**Proteins of Holstein calf rumen epithelium across the first 90 days of life [1-500 of 3004]**

Rumen epithelium was taken from Holstein dairy calves at birth and at 30, 60 and 90 days of age, spanning the move from a milk diet to solid feed, and analysed by label-free shotgun proteomics. This list pools all four ages. The rumen lining is a keratinizing stratified squamous epithelium that absorbs and metabolizes short-chain fatty acids made by microbial fermentation, and its papillae grow rapidly as solid feed intake increases.

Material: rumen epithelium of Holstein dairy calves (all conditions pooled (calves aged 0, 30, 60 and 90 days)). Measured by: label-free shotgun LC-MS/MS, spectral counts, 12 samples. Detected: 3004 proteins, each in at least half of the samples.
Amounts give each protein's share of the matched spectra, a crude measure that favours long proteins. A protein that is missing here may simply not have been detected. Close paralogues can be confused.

DSP (Desmoplakin): 0.96%; PLEC (Plectin): 0.89%; AHNAK (AHNAK nucleoprotein): 0.88%; LOC100847874 (Carbonic anhydrase): 0.6%; KRT15 (KRT15 protein): 0.58%; MYH9 (Myosin-9): 0.58%; KRT6A (KRT6A protein): 0.57%; DYNC1H1 (Cytoplasmic dynein 1 heavy chain 1): 0.52%; ALB (Albumin): 0.47%; COL6A3 (Collagen alpha-3(VI) chain): 0.46%; FLNA (Filamin A): 0.44%; SPTAN1 (Spectrin alpha chain, non-erythrocytic 1): 0.44%; KRT17 (Keratin, type I cytoskeletal 17): 0.44%; FLNB (Filamin B): 0.43%; ACTB (Actin, cytoplasmic 1): 0.4%; A2ML1 (Alpha-2-macroglobulin like 1): 0.4%; SPTBN1 (Spectrin beta chain): 0.38%.
KRT5 (Keratin, type II cytoskeletal 5): 0.34%; MACF1 (Microtubule actin crosslinking factor 1): 0.34%; EPPK1 (Epiplakin 1): 0.33%; CLTC (Clathrin heavy chain 1): 0.31%; HSP90AA1 (Heat shock protein HSP 90-alpha): 0.31%; IQGAP1 (Ras GTPase-activating-like protein IQGAP1): 0.3%; SELENBP1 (Methanethiol oxidase): 0.3%; KRT4 (KRT4 protein): 0.29%; ACTN4 (Alpha-actinin-4): 0.29%; HSPG2 (Basement membrane-specific heparan sulfate proteoglycan core protein): 0.28%; FBN1 (Fibrillin-1): 0.28%; PPL (Periplakin): 0.28%; VIM (Vimentin): 0.27%; TLN1 (Talin 1): 0.27%; A2M (Alpha-2-macroglobulin): 0.27%; KRT13 (IF rod domain-containing protein): 0.26%; EEF2 (Elongation factor 2): 0.25%.
COL14A1 (Collagen alpha-1(XIV) chain): 0.24%; TF (Serotransferrin): 0.24%; MYH11 (Myosin-11): 0.24%; JUP (Junction plakoglobin): 0.23%; EEF1A1 (Elongation factor 1-alpha 1): 0.23%; PRDX6 (Peroxiredoxin-6): 0.23%; EVPL (Envoplakin): 0.23%; VCL (Vinculin): 0.23%; TUBB5 (Tubulin beta-5 chain): 0.23%; HSPA8 (Heat shock cognate 71 kDa protein): 0.22%; LMNA (Prelamin-A/C): 0.22%; VCP (Transitional endoplasmic reticulum ATPase): 0.22%; PKP1 (Plakophilin-1): 0.21%; ANXA1 (Annexin A1): 0.21%; KRT78 (Keratin, type II cytoskeletal 78): 0.2%; C3 (Complement C3): 0.19%; ANXA2 (Annexin A2): 0.18%.
ATP1A1 (Sodium/potassium-transporting ATPase subunit alpha-1): 0.18%; TGM3 (Protein-glutamine gamma-glutamyltransferase E): 0.18%; DSG3 (Desmoglein 3): 0.18%; EPRS1 (Bifunctional glutamate/proline--tRNA ligase): 0.17%; HNRNPM (Heterogeneous nuclear ribonucleoprotein M): 0.17%; HSP90B1 (Endoplasmin): 0.17%; TNXB (Tenascin XB): 0.17%; TCHH (Trichohyalin): 0.17%; EZR (Ezrin): 0.17%; HSPA5 (Endoplasmic reticulum chaperone BiP): 0.17%; ATP5F1B (ATP synthase F(1) complex catalytic subunit beta, mitochondrial): 0.17%; COPA (Coatomer subunit alpha): 0.17%; P81947 (Tubulin alpha-1B chain): 0.17%; MTHFD1 (C-1-tetrahydrofolate synthase, cytoplasmic): 0.16%; LOC519132 (Serpin domain-containing protein): 0.16%; FASN (Fatty acid synthase): 0.16%; HSPA1B (Heat shock 70 kDa protein 1B): 0.16%.
PKM2 (Pyruvate kinase): 0.16%; FBN2 (Fibrillin-2): 0.16%; POSTN (Periostin): 0.16%; PGK1 (Phosphoglycerate kinase 1): 0.16%; COL6A2 (Collagen alpha-2(VI) chain): 0.15%; MYH14 (Myosin heavy chain 14): 0.15%; FN1 (Fibronectin): 0.15%; CTNNA1 (Catenin alpha-1): 0.15%; ATP5F1A (ATP synthase F(1) complex subunit alpha, mitochondrial): 0.15%; P4HB (Protein disulfide-isomerase): 0.15%; HSPD1 (60 kDa heat shock protein, mitochondrial): 0.15%; PYGL (Glycogen phosphorylase, liver form): 0.15%; KTN1 (Kinectin 1): 0.15%; SFN (14-3-3 protein sigma): 0.15%; COL6A1 (Collagen alpha-1(VI) chain): 0.15%; OGDH (2-oxoglutarate dehydrogenase complex component E1): 0.15%; ENO1 (Alpha-enolase): 0.14%.
GDI2 (Rab GDP dissociation inhibitor beta): 0.14%; CKB (Creatine kinase B-type): 0.14%; LRPPRC (Leucine-rich PPR motif-containing protein, mitochondrial): 0.14%; HSPA9 (Stress-70 protein, mitochondrial): 0.14%; GAPDH (Glyceraldehyde-3-phosphate dehydrogenase): 0.14%; ALDH1A1 (Aldehyde dehydrogenase 1A1): 0.14%; PDIA3 (Protein disulfide-isomerase A3): 0.14%; LDHA (L-lactate dehydrogenase A chain): 0.14%; GSN (Gelsolin): 0.14%; PDIA4 (Protein disulfide-isomerase A4): 0.14%; YWHAE (14-3-3 protein epsilon): 0.14%; SERPINB5 (Serpin B5): 0.14%; ACTN1 (Alpha-actinin-1): 0.14%; ACLY (ATP-citrate synthase): 0.13%; DHX9 (ATP-dependent RNA helicase A): 0.13%; EIF3A (Eukaryotic translation initiation factor 3 subunit A): 0.13%; PLS3 (Plastin-3): 0.13%.
PAPSS2 (3'-phosphoadenosine 5'-phosphosulfate synthase 2): 0.13%, found in 9 of 12; CCT8 (T-complex protein 1 subunit theta): 0.13%; HSP90AB1 (Heat shock protein HSP 90-beta): 0.13%; COL7A1 (Collagen alpha-1(VII) chain): 0.13%; NUMA1 (Nuclear mitotic apparatus protein 1): 0.13%; TGM1 (Protein-glutamine gamma-glutamyltransferase K): 0.13%; AHCY (Adenosylhomocysteinase): 0.12%; SND1 (Staphylococcal nuclease domain-containing protein 1): 0.12%; TUFM (Elongation factor Tu, mitochondrial): 0.12%; STIP1 (Stress-induced-phosphoprotein 1): 0.12%; NPEPPS (Aminopeptidase): 0.12%; HSPB1 (Heat shock protein beta-1): 0.12%; PKP3 (Plakophilin-3): 0.12%; TRIM29 (Tripartite motif-containing protein 29): 0.12%; FKBP4 (Peptidyl-prolyl cis-trans isomerase FKBP4): 0.12%; SPINK5 (SPINK5 protein): 0.12%; SQOR (Sulfide:quinone oxidoreductase, mitochondrial): 0.12%.
ACO1 (Cytoplasmic aconitate hydratase): 0.12%; TGM2 (Protein-glutamine gamma-glutamyltransferase 2): 0.12%; EIF4G1 (Eukaryotic translation initiation factor 4 gamma 1): 0.12%; CCT2 (T-complex protein 1 subunit beta): 0.12%; HADH (Hydroxyacyl-coenzyme A dehydrogenase, mitochondrial): 0.12%; ITGB4 (Integrin beta): 0.12%; FABP5 (Fatty acid-binding protein 5): 0.12%; ALDOA (Fructose-bisphosphate aldolase): 0.12%; ANXA6 (Annexin A6): 0.12%; CSPG4 (Chondroitin sulfate proteoglycan 4): 0.12%; CAND1 (Cullin-associated NEDD8-dissociated protein 1): 0.12%; MYH10 (Myosin-10): 0.11%; GPI (Glucose-6-phosphate isomerase): 0.11%; DSC2 (Desmocollin-2): 0.11%; UBA1 (Ubiquitin-like modifier-activating enzyme 1): 0.11%; PDCD6IP (Programmed cell death 6-interacting protein): 0.11%; PGM2 (PGM2 protein): 0.11%.
HNRNPA1 (Heterogeneous nuclear ribonucleoprotein A1): 0.11%; CCT5 (T-complex protein 1 subunit epsilon): 0.11%; CCT3 (T-complex protein 1 subunit gamma): 0.11%; HSPA4 (Heat shock 70 kDa protein 4): 0.11%; IDH1 (Isocitrate dehydrogenase [NADP] cytoplasmic): 0.11%; WDR1 (WD repeat-containing protein 1): 0.11%; HNRNPU (Heterogeneous nuclear ribonucleoprotein U): 0.11%; ACSF2 (Medium-chain acyl-CoA ligase ACSF2, mitochondrial): 0.11%; FGB (Fibrinogen beta chain): 0.11%; TKT (Transketolase): 0.11%; GANAB (Neutral alpha-glucosidase AB): 0.11%; CTNND1 (Catenin delta 1): 0.11%; HMGCS2 (Hydroxymethylglutaryl-CoA synthase, mitochondrial): 0.11%, found in 9 of 12; PPP2R1A (Serine/threonine-protein phosphatase 2A 65 kDa regulatory subunit A alpha isoform): 0.11%; CALR (Calreticulin): 0.11%; LRP1 (Prolow-density lipoprotein receptor-related protein 1): 0.1%; CTNNB1 (Catenin beta-1): 0.1%.
LMNB1 (Lamin-B1): 0.1%; ACAA2 (3-ketoacyl-CoA thiolase, mitochondrial): 0.1%; MYO1C (Unconventional myosin-Ic): 0.1%; ACO2 (Aconitate hydratase, mitochondrial): 0.1%; PPIA (Peptidyl-prolyl cis-trans isomerase A): 0.1%; Q9XSX1 (Calpastatin): 0.1%; TGFBI (Transforming growth factor-beta-induced protein ig-h3): 0.1%; MAP4 (Microtubule-associated protein 4): 0.1%; HDLBP (Vigilin): 0.1%; LOC538060 (NADP-dependent oxidoreductase domain-containing protein): 0.1%; AK2 (Adenylate kinase 2, mitochondrial): 0.1%; NDUFS1 (NADH-ubiquinone oxidoreductase 75 kDa subunit, mitochondrial): 0.1%; MFGE8 (Lactadherin): 0.099%, found in 9 of 12; SDHA (Succinate dehydrogenase [ubiquinone] flavoprotein subunit, mitochondrial): 0.099%; TCP1 (T-complex protein 1 subunit alpha): 0.098%; CAPN1 (Calpain-1 catalytic subunit): 0.098%; CKMT1 (Creatine kinase U-type, mitochondrial): 0.098%.
UGDH (UDP-glucose 6-dehydrogenase): 0.098%; EML4 (Echinoderm microtubule-associated protein-like 4): 0.098%; MSN (Moesin): 0.097%; FGA (Fibrinogen alpha chain): 0.096%; ACTC1 (Actin, alpha cardiac muscle 1): 0.096%; HNRNPK (Heterogeneous nuclear ribonucleoprotein K): 0.096%; KIF5B (Kinesin-like protein): 0.096%; P62803 (Histone H4): 0.096%; ANK3 (Ankyrin 3): 0.096%; ANXA5 (Annexin A5): 0.096%; EHD2 (EH-domain containing 2): 0.096%; SFPQ (Splicing factor proline and glutamine rich): 0.095%; CFL1 (Cofilin-1): 0.094%; PFN1 (Profilin-1): 0.094%; CCT7 (T-complex protein 1 subunit eta): 0.094%; IMMT (MICOS complex subunit MIC60): 0.094%; CCT4 (T-complex protein 1 subunit delta): 0.093%.
DUOX2 (NAD(P)H oxidase (H2O2-forming)): 0.093%, found in 9 of 12; GCN1 (Stalled ribosome sensor GCN1): 0.093%; COL1A1 (Collagen alpha-1(I) chain): 0.093%; CKAP4 (Cytoskeleton associated protein 4): 0.093%; UQCRC2 (Cytochrome b-c1 complex subunit 2, mitochondrial): 0.093%; DPYSL2 (Dihydropyrimidinase-related protein 2): 0.092%; ACADVL (Very long-chain specific acyl-CoA dehydrogenase, mitochondrial): 0.092%; EIF4A2 (Eukaryotic initiation factor 4A-II): 0.092%; RARS1 (Arginine--tRNA ligase, cytoplasmic): 0.092%; KRT42 (IF rod domain-containing protein): 0.092%; PSMD1 (26S proteasome non-ATPase regulatory subunit 1): 0.092%; PA2G4 (Proliferation-associated protein 2G4): 0.091%; RPN1 (Dolichyl-diphosphooligosaccharide--protein glycosyltransferase subunit 1): 0.091%; RPS3 (Small ribosomal subunit protein uS3): 0.091%; HSD17B13 (17beta-estradiol 17-dehydrogenase): 0.091%; MVP (Major vault protein): 0.091%; DARS1 (Aspartate--tRNA ligase, cytoplasmic): 0.09%.
PSMD2 (26S proteasome non-ATPase regulatory subunit 2): 0.09%; RPL3 (Large ribosomal subunit protein uL3): 0.09%; MATR3 (Matrin 3): 0.09%; EEF1G (Elongation factor 1-gamma): 0.089%; TNKS1BP1 (Tankyrase 1 binding protein 1): 0.089%; QARS1 (Glutamine--tRNA ligase): 0.089%; UQCRC1 (Cytochrome b-c1 complex subunit 1, mitochondrial): 0.088%; PRPF8 (Pre-mRNA-processing-splicing factor 8): 0.088%; VDAC1 (Non-selective voltage-gated ion channel VDAC1): 0.088%; RRBP1 (Ribosome binding protein 1): 0.088%; ANXA8 (Annexin A8): 0.088%; ZNF185 (Zinc finger protein 185 with LIM domain): 0.088%; POF1B (POF1B actin binding protein): 0.088%; DDX1 (ATP-dependent RNA helicase DDX1): 0.088%; IDH2 (Isocitrate dehydrogenase [NADP], mitochondrial): 0.087%; IVL (Involucrin): 0.087%; SERPINH1 (Serpin H1): 0.087%.
S100A8 (Protein S100-A8): 0.087%; FAM83H (Family with sequence similarity 83 member H): 0.086%; LAD1 (Ladinin 1): 0.086%; CANX (Calnexin): 0.086%; LAMC1 (Laminin subunit gamma-1): 0.086%; SYNE2 (Nesprin-2): 0.085%; DDX17 (RNA helicase): 0.085%; LAP3 (Cytosol aminopeptidase): 0.084%; TTLL12 (Tubulin tyrosine ligase like 12): 0.084%; NCL (Nucleolin): 0.084%; COPB2 (Coatomer subunit beta'): 0.084%; RPS3A (Small ribosomal subunit protein eS1): 0.084%; CAT (Catalase): 0.084%; PABPC1 (Polyadenylate-binding protein 1): 0.083%; AP2B1 (AP-1 complex subunit beta-1): 0.083%; TPI1 (Triosephosphate isomerase): 0.083%; ECM1 (Extracellular matrix protein 1): 0.083%.
ETHE1 (Persulfide dioxygenase ETHE1, mitochondrial): 0.083%; AP2A2 (AP-2 complex subunit alpha-2): 0.083%; RPL4 (Large ribosomal subunit protein uL4): 0.082%; H2BC5 (Histone H2B): 0.082%; ACAT1 (Acetyl-CoA acetyltransferase, mitochondrial): 0.082%; CCT6A (T-complex protein 1 subunit zeta): 0.082%; HPX (Hemopexin): 0.082%; COPB1 (Coatomer subunit beta): 0.082%; DDX39B (Spliceosome RNA helicase DDX39B): 0.081%; KPNB1 (Importin subunit beta-1): 0.081%; TPM4 (Tropomyosin alpha-4 chain): 0.081%; ATIC (Bifunctional purine biosynthesis protein ATIC): 0.081%; NNT (NAD(P) transhydrogenase, mitochondrial): 0.081%; COPG1 (Coatomer subunit gamma-1): 0.081%; SHMT2 (Serine hydroxymethyltransferase, mitochondrial): 0.08%; PRDX1 (Peroxiredoxin-1): 0.08%; ETFDH (Electron transfer flavoprotein-ubiquinone oxidoreductase, mitochondrial): 0.08%.
PARP1 (Poly [ADP-ribose] polymerase 1): 0.08%; ATP6V1A (V-type proton ATPase catalytic subunit A): 0.08%; HSPA4L (Heat shock 70 kDa protein 4L): 0.079%; HBA (Hemoglobin subunit alpha): 0.079%; HSPH1 (Heat shock protein 105 kDa): 0.079%; DCTN1 (Dynactin subunit 1): 0.079%; SLC25A6 (ADP/ATP translocase 3): 0.078%; ENDOU (Uridylate-specific endoribonuclease): 0.078%; LUM (Lumican): 0.078%; PHGDH (D-3-phosphoglycerate dehydrogenase): 0.078%; DDB1 (DNA damage-binding protein 1): 0.078%; G6PD (Glucose-6-phosphate 1-dehydrogenase): 0.078%; BREH1 (Carboxylic ester hydrolase): 0.078%; FSCN1 (Fascin): 0.078%; CAP1 (Adenylyl cyclase-associated protein 1): 0.078%; ACTR3 (Actin-related protein 3): 0.077%; CFDP2 (Craniofacial development protein 2): 0.077%.
ACADS (Short-chain specific acyl-CoA dehydrogenase, mitochondrial): 0.077%; PNP (Purine nucleoside phosphorylase): 0.077%; IPO5 (Importin 5): 0.077%; RPL7A (Large ribosomal subunit protein eL8): 0.077%; PGD (6-phosphogluconate dehydrogenase, decarboxylating): 0.077%; PGM1 (Phosphoglucomutase-1): 0.077%; PGAM1 (Phosphoglycerate mutase 1): 0.077%; TAGLN2 (Transgelin-2): 0.076%; XPO1 (Exportin-1): 0.076%; RPS4 (Small ribosomal subunit protein eS4): 0.076%; VARS1 (Valine--tRNA ligase): 0.076%; VPS35 (Vacuolar protein sorting-associated protein 35): 0.076%; EPHX1 (Epoxide hydrolase 1): 0.076%; PCCA (Propionyl-CoA carboxylase alpha chain, mitochondrial): 0.076%; PSMD11 (26S proteasome non-ATPase regulatory subunit 11): 0.076%; RACK1 (Small ribosomal subunit protein RACK1): 0.076%; LAMB2 (Laminin subunit beta-2): 0.076%.
GSR (Glutathione reductase): 0.076%; TAGLN (Transgelin): 0.076%; ARCN1 (Coatomer subunit delta): 0.076%; TST (Thiosulfate sulfurtransferase): 0.075%; SNRNP200 (U5 small nuclear ribonucleoprotein 200 kDa helicase): 0.075%; HYOU1 (Hypoxia up-regulated protein 1): 0.075%; RNH1 (Ribonuclease inhibitor): 0.075%; PFKL (ATP-dependent 6-phosphofructokinase, liver type): 0.074%; AHCYL2 (Adenosylhomocysteinase 3): 0.074%; KRT6B (Keratin 6A): 0.074%, found in 10 of 12; RPL7 (Large ribosomal subunit protein uL30): 0.074%; SERPINA1 (Alpha-1-antiproteinase): 0.074%; PPIB (Peptidyl-prolyl cis-trans isomerase B): 0.074%; RTCB (RNA-splicing ligase RtcB homolog): 0.074%; SYNCRIP (Synaptotagmin binding cytoplasmic RNA interacting protein): 0.074%; ITGA6 (Integrin alpha-6): 0.074%; ANXA4 (Annexin A4): 0.074%.
TJP1 (Zona occludens protein 1): 0.074%; EIF3B (Eukaryotic translation initiation factor 3 subunit B): 0.073%; AKR1A1 (Aldo-keto reductase family 1 member A1): 0.073%; DPP3 (Dipeptidyl peptidase 3): 0.073%; YWHAQ (14-3-3 protein theta): 0.073%; TRIM25 (E3 ubiquitin/ISG15 ligase TRIM25): 0.073%; ATP2A2 (Calcium-transporting ATPase): 0.073%; UGP2 (UTP--glucose-1-phosphate uridylyltransferase): 0.072%; AHSG (Alpha-2-HS-glycoprotein): 0.072%; MDH2 (Malate dehydrogenase, mitochondrial): 0.072%; SERBP1 (SERPINE1 mRNA binding protein 1): 0.072%; PLCD1 (1-phosphatidylinositol 4,5-bisphosphate phosphodiesterase delta-1): 0.072%; SF3B1 (Splicing factor 3B subunit 1): 0.072%; NIBAN2 (Protein Niban 2): 0.072%; ME1 (Malic enzyme): 0.072%; STAT1 (Signal transducer and activator of transcription): 0.071%; PRDX2 (Peroxiredoxin-2): 0.071%.
HADHB (Trifunctional enzyme subunit beta, mitochondrial): 0.071%; A0A3Q1M3L6 (Ig-like domain-containing protein): 0.071%, found in 9 of 12; HNRNPL (Heteroous nuclear ribonucleoprotein L): 0.071%; QSOX1 (Sulfhydryl oxidase): 0.071%; CYP2C90 (unspecific monooxygenase): 0.07%; GOT2 (Aspartate aminotransferase, mitochondrial): 0.07%; SEC31A (Protein transport protein Sec31A): 0.07%; HNRNPA2B1 (Heterogeneous nuclear ribonucleoproteins A2/B1): 0.07%; TXNDC5 (Thioredoxin domain-containing protein 5): 0.069%; OGN (Mimecan): 0.069%; UPF1 (Regulator of nonsense transcripts 1): 0.069%; SPTBN2 (Spectrin beta chain): 0.069%; CTTN (Src substrate cortactin): 0.069%; ILF3 (Interleukin enhancer binding factor 3): 0.069%; LGALS7 (Galectin): 0.069%; DDX31 (ATP-dependent RNA helicase): 0.069%; LOC107131803 (Serpin domain-containing protein): 0.069%.
DDX3Y (RNA helicase): 0.068%; HMGB1 (High mobility group protein B1): 0.068%; RPL5 (Large ribosomal subunit protein uL18): 0.068%; VDAC2 (Non-selective voltage-gated ion channel VDAC2): 0.068%; ARG1 (Arginase-1): 0.068%; LMNB2 (Lamin-B2): 0.068%; BLVRB (Flavin reductase (NADPH)): 0.068%; ALDH2 (Aldehyde dehydrogenase, mitochondrial): 0.068%; APOA1 (Apolipoprotein A-I): 0.068%; AHNAK2 (AHNAK nucleoprotein 2): 0.067%; ARPC2 (Actin-related protein 2/3 complex subunit 2): 0.067%; SAFB (Scaffold attachment factor B): 0.067%; ALDH7A1 (Alpha-aminoadipic semialdehyde dehydrogenase): 0.067%; LONP1 (Lon protease homolog, mitochondrial): 0.067%; RHOA (Transforming protein RhoA): 0.067%; S100A2 (Protein S100-A2): 0.067%; YWHAZ (14-3-3 protein zeta/delta): 0.067%.
FUBP1 (Far upstream element binding protein 1): 0.067%; AKR7A2 (Aldo-keto reductase family 7 member A2): 0.067%; NAPA (Alpha-soluble NSF attachment protein): 0.066%; PSMC5 (26S proteasome regulatory subunit 8): 0.066%; EIF3L (Eukaryotic translation initiation factor 3 subunit L): 0.066%; LTA4H (Leukotriene A-4 hydrolase): 0.066%; GSTP1 (Glutathione S-transferase P): 0.066%; DST (Dystonin): 0.066%; CSE1L (Exportin-2): 0.066%; ACADSB (Short/branched chain specific acyl-CoA dehydrogenase, mitochondrial): 0.066%; PDLIM1 (PDZ and LIM domain protein 1): 0.066%; COL12 (Type XII collagen NC1 domain long type splicing isoform): 0.066%; HADHA (enoyl-CoA hydratase): 0.066%; DSC3 (Desmocollin-3): 0.066%; BDH1 (D-beta-hydroxybutyrate dehydrogenase, mitochondrial): 0.065%; CAPN2 (Calpain-2 catalytic subunit): 0.065%; FH (Fumarate hydratase, mitochondrial): 0.065%.
TARS1 (Threonine--tRNA ligase 1, cytoplasmic): 0.065%; EIF2S3 (Eukaryotic translation initiation factor 2 subunit 3): 0.065%; PCBP1 (Poly(rC)-binding protein 1): 0.065%; LOC515823 (Keratin, type II cytoskeletal 8): 0.065%; COL1A2 (Collagen alpha-2(I) chain): 0.065%; RPS27A (Ubiquitin-ribosomal protein eS31 fusion protein): 0.065%; TNC (Tenascin): 0.064%, found in 9 of 12; PITPNB (Phosphatidylinositol transfer protein beta isoform): 0.064%; NONO (Non-POU domain-containing octamer-binding protein): 0.064%; NID1 (Nidogen-1): 0.064%; PRELP (Prolargin): 0.064%; PEBP1 (Phosphatidylethanolamine-binding protein 1): 0.064%; SERPINB1 (Leukocyte elastase inhibitor): 0.064%; TXNRD1 (Thioredoxin reductase 1, cytoplasmic): 0.063%; LOC785216 (Glutathione-dependent dehydroascorbate reductase): 0.063%; SHMT1 (Serine hydroxymethyltransferase, cytosolic): 0.063%; EIF5A (Eukaryotic translation initiation factor 5A-1): 0.063%.
Q8HYY3 (L-caldesmon): 0.063%; DCN (Decorin): 0.063%; CAPZB (F-actin-capping protein subunit beta): 0.063%; PCCB (Propionyl-CoA carboxylase beta chain, mitochondrial): 0.063%; DNM2 (Dynamin-2): 0.063%; CNDP2 (Cytosolic non-specific dipeptidase): 0.062%; PSMC2 (26S proteasome regulatory subunit 7): 0.062%; LDHB (L-lactate dehydrogenase B chain): 0.062%; TRAP1 (Heat shock protein 75 kDa, mitochondrial): 0.062%; MAOA (Amine oxidase [flavin-containing] A): 0.062%; PDIA6 (Protein disulfide-isomerase A6): 0.062%; EHD1 (EH domain-containing protein 1): 0.062%; PHB1 (Prohibitin 1): 0.062%; ARPC1A (Actin-related protein 2/3 complex subunit 1A): 0.062%; CPT2 (Carnitine O-palmitoyltransferase 2, mitochondrial): 0.062%; RPS9 (Small ribosomal subunit protein uS4): 0.062%; CLUH (Clustered mitochondria protein homolog): 0.062%, found in 9 of 12.
PDLIM5 (PDZ and LIM domain 5): 0.062%; LOC782061 (Aldo-keto reductase family 1 member C4): 0.062%, found in 11 of 12; ESD (S-formylglutathione hydrolase): 0.061%; LOC511106 (LOC511106 protein): 0.061%; YARS (Tyrosine--tRNA ligase): 0.061%; HNRNPUL2 (Heterogeneous nuclear ribonucleoprotein U-like protein 2): 0.061%; GLUD1 (Glutamate dehydrogenase 1, mitochondrial): 0.061%; PSMD5 (26S proteasome non-ATPase regulatory subunit 5): 0.061%; BPNT1 (3'(2'),5'-bisphosphate nucleotidase 1): 0.06%; GSTM3 (Glutathione S-transferase): 0.06%; TPMT (Thiopurine S-methyltransferase): 0.06%; RUVBL2 (RuvB-like 2): 0.06%; TPR (Nucleoprotein TPR): 0.06%; LOC283398 (Succinate-CoA ligase subunit beta): 0.06%; PLIN3 (Perilipin): 0.06%; SERPINB10 (Serpin B10): 0.06%; RPSA (Small ribosomal subunit protein uS2): 0.06%.
NARS (Asparagine--tRNA ligase, cytoplasmic): 0.06%; SLC25A3 (Solute carrier family 25 member 3): 0.06%; EIF3E (Eukaryotic translation initiation factor 3 subunit E): 0.06%; IARS1 (Isoleucine--tRNA ligase, cytoplasmic): 0.06%; AIFM1 (Apoptosis-inducing factor 1, mitochondrial): 0.06%; PFAS (Phosphoribosylformylglycinamidine synthase): 0.06%; MDH1 (Malate dehydrogenase, cytoplasmic): 0.06%; CD109 (CD109 antigen): 0.06%; SARS1 (Serine--tRNA ligase, cytoplasmic): 0.06%; CCAR2 (Cell cycle and apoptosis regulator 2): 0.059%; DIAPH1 (Diaphanous related formin 1): 0.059%; ERO1A (ERO1-like protein alpha): 0.059%; EIF4A1 (Eukaryotic initiation factor 4A-I): 0.059%; KRT80 (Keratin, type II cytoskeletal 80): 0.059%; KARS1 (Lysine--tRNA ligase): 0.059%; CS (Citrate synthase, mitochondrial): 0.058%; ETFA (Electron transfer flavoprotein subunit alpha, mitochondrial): 0.058%.
ECHS1 (Enoyl-CoA hydratase, mitochondrial): 0.058%; KRT19 (Keratin, type I cytoskeletal 19): 0.058%; RPS8 (Small ribosomal subunit protein eS8): 0.058%; PAFAH1B1 (Platelet-activating factor acetylhydrolase IB subunit beta): 0.058%; SERPINC1 (Antithrombin-III): 0.058%; EPS8L2 (Epidermal growth factor receptor kinase substrate 8-like protein 2): 0.058%; LCP1 (Lymphocyte cytosolic protein 1): 0.058%; LARS1 (Leucine--tRNA ligase, cytoplasmic): 0.058%; LTBP4 (Latent-transforming growth factor beta-binding protein 4): 0.058%; AFG3L2 (Mitochondrial inner membrane m-AAA protease component AFG3L2): 0.058%; HMOX2 (heme oxygenase (biliverdin-producing)): 0.058%; AIMP1 (Aminoacyl tRNA synthetase complex interacting multifunctional protein 1): 0.058%; PDHA1 (Pyruvate dehydrogenase E1 component subunit alpha, somatic form, mitochondrial): 0.057%; AARS1 (Alanine--tRNA ligase): 0.057%; CA3 (Carbonic anhydrase 3): 0.057%; PPA1 (Inorganic pyrophosphatase): 0.057%; NDUFV1 (NADH dehydrogenase [ubiquinone] flavoprotein 1, mitochondrial): 0.057%.
STAT3 (Signal transducer and activator of transcription 3): 0.057%; LAMB3 (Laminin, beta 3): 0.057%; ERP44 (Endoplasmic reticulum resident protein 44): 0.057%; EIF3C (Eukaryotic translation initiation factor 3 subunit C): 0.057%; LETM1 (Mitochondrial proton/calcium exchanger protein): 0.057%; HUWE1 (E3 ubiquitin-protein ligase HUWE1): 0.057%; LOC281376 (Uncharacterized protein): 0.057%; EIF2A (Eukaryotic translation initiation factor 2A): 0.057%; VCAN (Versican core protein): 0.057%; DBNL (Drebrin-like protein): 0.057%; TALDO1 (Transaldolase): 0.057%; RPS6KA3 (Ribosomal protein S6 kinase): 0.057%; RPS11 (Small ribosomal subunit protein uS17): 0.057%; ADH5 (Alcohol dehydrogenase class-3): 0.057%; HNRNPC (Heteroous nuclear ribonucleoprotein C): 0.057%; PTBP1 (Polypyrimidine tract-binding protein 1): 0.056%; CLIC1 (Chloride intracellular channel protein 1): 0.056%.
PHB2 (Prohibitin-2): 0.056%; PARK7 (Parkinson disease protein 7 homolog): 0.056%; ERMP1 (Endoplasmic reticulum metallopeptidase 1): 0.056%; DES (Desmin): 0.056%; PRPF19 (Pre-mRNA-processing factor 19): 0.055%; STRAP (Serine-threonine kinase receptor-associated protein): 0.055%; PSAP (Prosaposin): 0.055%; GNAI2 (Guanine nucleotide-binding protein G(i) subunit alpha-2): 0.055%; HK1 (Hexokinase-1): 0.055%; MACROH2A1 (MacroH2A.1 histone): 0.055%; SULT1A1 (Sulfotransferase 1A1): 0.055%; PSMD3 (26S proteasome non-ATPase regulatory subunit 3): 0.055%; GALE (UDP-glucose 4-epimerase): 0.055%; ITGB1 (Integrin beta-1): 0.055%; SERPINB12 (Serpin family B member 12): 0.055%; NT5E (5'-nucleotidase): 0.055%; RPS5 (Small ribosomal subunit protein uS7): 0.055%.
CYB5R3 (NADH-cytochrome b5 reductase 3): 0.054%; RPL15 (Large ribosomal subunit protein eL15): 0.054%; KHSRP (Far upstream element-binding protein 2): 0.054%; DPYSL3 (DPYSL3 protein): 0.054%; EIF4A3 (Eukaryotic initiation factor 4A-III): 0.054%; NMRAL1 (NmrA-like family domain-containing protein 1): 0.054%; PGM5 (PGM5 protein): 0.054%.

Desmosome and cornified-envelope proteins (desmoplakin, plakophilin-1, junction plakoglobin, periplakin, envoplakin, epiplakin) rank near the top alongside stratified-epithelium keratins such as KRT5, KRT13, KRT15 and KRT4, as expected for a keratinizing squamous lining; carbonic anhydrase is also prominent, consistent with the tissue's role in bicarbonate exchange and fatty acid absorption. Collagens, fibrillin-1, perlecan and smooth-muscle myosin-11 point to some underlying lamina propria and muscle in the samples, and albumin, serotransferrin, alpha-2-macroglobulin and complement C3 reflect blood and interstitial fluid in the tissue. Ranking by spectral counts tends to favour very large proteins such as plectin and AHNAK.